## Homo sapiens C3orf33, Protein C3orf33

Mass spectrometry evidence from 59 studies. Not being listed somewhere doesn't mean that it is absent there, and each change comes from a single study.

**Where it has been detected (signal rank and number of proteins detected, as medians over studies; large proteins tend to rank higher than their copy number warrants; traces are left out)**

• chorionic villi [no. 450 of 1500 (1 study)]
• germinal vesicle oocytes [no. 960 of 6000 (1 study)]
• 2-cell embryo [no. 970 of 6100 (1 study)]
• blastocyst [no. 1900 of 5800 (1 study)]
• oocytes [no. 1200 of 1900 (1 study)]
• prefrontal cortex [no. 4000 of 8500 (1 study)]
• LNCaP cells [no. 3700 of 7600 (2 studies, 2900 to 4600)]
• sperm [no. 3700 of 6800 (2 studies, 3100 to 4300)]
• hippocampus [no. 3300 of 5300 (1 study)]
• myocardium [no. 3600 of 6000 (1 study)]
• A549 cells [no. 4200 of 7900 (3 studies, 3300 to 6100)]
• adrenal gland [no. 4000 of 6900 (2 studies, 3300 to 4600)]
• BT-20 cells [no. 4400 of 8100 (1 study)]
• HepG2 cells [no. 4300 of 7800 (5 studies, 1200 to 4800)]
• CA1 region of hippocampus [no. 3600 of 5300 (1 study)]
• iPSC-derived astrocytes (Homo sapiens with JC polyomavirus) [no. 4500 of 7600 (1 study)]
• retinal pigment epithelium [no. 4500 of 7100 (1 study)]
• K562 cells [no. 5000 of 7500 (1 study)]
• iPSC-derived dopaminergic neurons [no. 5500 of 8800 (1 study)]
• HT-29 cells [no. 5100 of 7500 (1 study)]
• HEK293T cells [no. 5300 of 7800 (3 studies, 4100 to 6900)]
• MAST109 cells [no. 5600 of 8700 (1 study)]
• SH-SY5Y cells [no. 5700 of 8700 (1 study)]
• KCNR cells [no. 5700 of 8700 (1 study)]
• A549 cells (Homo sapiens with Influenza A virus) [no. 5900 of 8800 (2 studies)]
• Mast97 cells [no. 5900 of 8700 (1 study)]
• SW480 cells [no. 5800 of 8500 (1 study)]
• embryoid bodies [no. 6600 of 9500 (1 study)]
• prostate cancer cells [no. 6700 of 9600 (1 study)]

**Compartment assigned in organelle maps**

• mitochondrion (UniProt gives membrane and secreted) [NCI-H1568 cells, NCI-H1975 cells, NCI-H2009 cells, NCI-H727 cells, HEK293 cells, iNeurons]
• mitochondrial membrane (UniProt gives membrane and secreted) [HCC827 cells, MCF7 cells, NCI-H322 cells, U251 cells]

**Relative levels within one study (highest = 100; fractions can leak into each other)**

• SK-BR-3 cells 100, HCC1569 cells 82, LCC2 cells 78, MCF7 cells 66, down to BT-549 cells 57
• T47D cells 100, SUM149PT cells 75, HCC1419 cells 74, MCF7 cells 72, down to HCC38 cells 47
• HCC2157 cells 100, MDA-MB-453 cells 84, HCC1599 cells 83, HCC1937 cells 80, down to MDA-MB-468 cells 57
• RPMI-8402 cells 100, KARPAS-45 cells 78, NALM-16 cells 67, COG-LL-394h cells 61, down to MHH-CALL-4 cells 15

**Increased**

• 22Rv1 prostate cancer cells vs benign RWPE-1 cells, both in MEM, in human 22Rv1 prostate cancer cells vs human RWPE-1 benign prostate epithelial cells: quantified only in 22Rv1 (n=3)
• cortical organoids (IDMA medium) vs undifferentiated iPSCs, in 10-week cortical organoids differentiated from human induced pluripotent stem cells vs human induced pluripotent stem cells (UCLiOO017-A-1 line): quantified only in IDMA organoid (n=3)
• day 14 of neuronal induction vs undifferentiated iPSCs, in human iPSC-derived cells carrying doxycycline-inducible NGN2, cultured feeder-free: 2.2× (n=3)
• day 21 of neuronal differentiation vs undifferentiated iPSCs, in human KOLF2.1J iPSCs differentiated into neurons in culture: 2.3× (n=5)
• LNCaP prostate cancer cells vs benign RWPE-1 cells, both in MEM, in human LNCaP prostate cancer cells vs human RWPE-1 benign prostate epithelial cells: quantified only in LNCaP (n=3)
• 500 nM brequinar (7 days) vs DMSO, in human PaTu-8902 pancreatic cancer cells: 1.3× (n=3)
• JNJ-64619178 plus indisulam (96 h) vs DMSO, in human PSN1 pancreatic cancer cells: 2.1× (n=8)
• day 18 vs day 0 of neuronal induction, 3D culture, in human ReNcell neural stem cells differentiated into neurons: 1.5× (n=2)

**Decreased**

• c9+FTLD-TDP vs healthy control, in brain tissue from human donors: 2× (n=10)
• auxin-induced UPF1 depletion (24 h) vs DMSO, in human HCT116 cells with auxin-inducible degron-tagged UPF1: 1.7× (n=4)
• chronic heat stress 39 °C for 1 day vs 37 °C, Hsp90α knockout, in human HEK293T cells: 1.5× (n=3)
• chronic heat stress 39 °C for 4 days vs 37 °C, Hsp90α knockout, in human HEK293T cells: 1.6× (n=3)
• elesclomol with CuCl2 vs vehicle (DMSO), in human HT-1080 fibrosarcoma cells: 1.8× (n=3)
• erdafitinib-resistant vs parental, in human JMSU1 bladder cancer cells: 1.5× (n=3)
• large cell neuroendocrine carcinoma vs adenocarcinoma, in early-stage non-small cell lung cancer tumours: 1.4× (n=10)
• 48 h after enzymatic dissociation vs undissociated monolayer, in human induced pluripotent stem cell-derived retinal pigment epithelium monolayers: 1.4× (n=3)

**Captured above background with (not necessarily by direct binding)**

• NDUFA9 pull-down vs mitochondrial-targeted control, empty vector, DMSO, in streptavidin pull-downs of mitochondrial fractions from human cultured cells expressing TurboID (BF) fusions: 5.1× (n=3)
• ATP5A pull-down vs mitochondrial-targeted control, empty vector, DMSO, in streptavidin pull-downs of mitochondrial fractions from human cultured cells expressing TurboID (BF) fusions: 2.7× (n=3)
• x-alk-TA probe with UV vs without UV, in neutravidin pull-downs of clicked probe-labeled proteins from human epithelial cancer cells: 2× (n=4)
• EGFP-MAST1 truncation mast27 pull-down vs EGFP alone, in GFP-Trap pull-downs from human HEK293 cells overexpressing EGFP-tagged constructs: quantified only in MAST1 trunc 27 (n=3)
• EGFP-MAST1 truncation mast116 pull-down vs EGFP alone, in GFP-Trap pull-downs from human HEK293 cells overexpressing EGFP-tagged constructs: quantified only in MAST1 trunc 116 (n=3)
• EGFP-MAST1 truncation mast168 pull-down vs EGFP alone, in GFP-Trap pull-downs from human HEK293 cells overexpressing EGFP-tagged constructs: quantified only in MAST1 trunc 168 (n=3)
• AFG3L2-His pull-down vs cells without His-tagged bait, in anti-His pull-downs from human HEK293T Flp-In T-REx cells after DSP cross-linking and digitonin lysis: quantified only in AFG3L2 WT bait (n=4)
• AFG3L2 E408Q-His pull-down vs cells without His-tagged bait, in anti-His pull-downs from human HEK293T Flp-In T-REx cells after DSP cross-linking and digitonin lysis: quantified only in AFG3L2 E408Q bait (n=4)
• 673A-MA probe pull-down vs DMSO no-probe control, in streptavidin pull-downs from human cells with doxycycline-induced NRAS Q61R expression after 14 days of senescence induction: quantified only in 673A-MA probe (n=4)

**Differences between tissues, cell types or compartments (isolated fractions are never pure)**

• nucleus vs cytosol, resting cells, in Homo sapiens CD4+ T cells: 2.7× higher (n=3)
• membrane/organelle fraction vs cytosol, resting cells, in Homo sapiens CD4+ T cells: 2.8× higher (n=3)